Title: P0005C02.108 – Fasciclin-like arabinogalactan-protein, Oryza sativa

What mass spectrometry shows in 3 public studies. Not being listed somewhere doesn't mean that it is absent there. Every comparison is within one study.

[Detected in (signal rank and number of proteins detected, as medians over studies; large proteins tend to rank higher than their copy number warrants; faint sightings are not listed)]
seed; #280 of 6000 (1 study)
seedling; #760 of 4200 (1 study)
leaf; #3800 of 9100 (2 studies, 480 to 7000)

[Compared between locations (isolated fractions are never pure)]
Oryza sativa; seed vs leaf: 2.3× higher (n=3)